Urine lipids in human focal segmental glomerulosclerosis versus healthy controls, negative mode

Focal segmental glomerulosclerosis (FSGS) scars parts of some glomeruli after podocyte injury and usually causes heavy proteinuria. Urine lipids from patients with FSGS and from healthy controls were compared by reversed-phase LC-MS in negative mode.

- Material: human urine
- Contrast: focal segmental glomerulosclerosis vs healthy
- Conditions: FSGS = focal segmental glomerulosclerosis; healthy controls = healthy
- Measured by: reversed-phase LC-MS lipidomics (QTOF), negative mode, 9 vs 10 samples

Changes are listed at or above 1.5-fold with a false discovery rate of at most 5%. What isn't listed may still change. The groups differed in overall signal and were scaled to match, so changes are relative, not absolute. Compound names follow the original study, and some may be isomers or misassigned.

Of 98 compounds tested, 20 were higher and 6 lower in “FSGS” than in “healthy controls”.

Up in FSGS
- FA 20:4 [8.8-fold, 9/9 agree]
- LPC 18:2 [6.8-fold, 7/9 agree]
- PC 36:4 [4.5-fold, 9/9 agree]
- PC 36:5 [3.9-fold, 9/9 agree]
- PC 38:6 [3.3-fold, 9/9 agree]
- FA 18:2 [3.3-fold, 8/9 agree]
- PC 38:4 [3-fold, 8/9 agree]
- PC P-38:4 or PC O-38:5 [3-fold, 9/9 agree]
- PC 36:2 [2.8-fold, 9/9 agree]
- PC 36:3 [2.7-fold, 9/9 agree]
- PC 34:2 [2.7-fold, 9/9 agree]
- LPC 16:0 [2.7-fold, 9/9 agree]
- PC P-36:3 or PC O-36:4 [2.7-fold, 9/9 agree]
- PC 34:3 [2.5-fold, 9/9 agree]
- PC 38:3 [2.4-fold, 8/9 agree]
- SM 34:2;O2 [2.4-fold, 9/9 agree]
- Cer 34:2;O2 [2.2-fold, 8/9 agree]
- SM 42:3;O2 [2.2-fold, 9/9 agree]
- SM 36:2;O2 [1.7-fold, 8/9 agree]
- Cer 34:1;O2 [1.6-fold, 8/9 agree]

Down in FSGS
- PE O-36:2 or PE P-36:1 [2.5-fold, 8/9 agree]
- PE O-38:3 [2.4-fold, 9/9 agree]
- PE 44:3 [2.2-fold, 8/9 agree]
- GlcCer 40:1;O2 [2.2-fold, 9/9 agree]
- SM 41:1;O2 [2.2-fold, 9/9 agree]
- GlcCer 38:1;O2 [2.1-fold, 7/9 agree]

Free arachidonic acid (FA 20:4) rises most, followed by LPC 18:2 and a set of polyunsaturated phosphatidylcholines, which may reflect plasma-derived lipid entering the urine. A few ether-linked phosphatidylethanolamines and glucosylceramides are lower. Urine dilution was not stated to be corrected, so some differences may reflect urine concentration.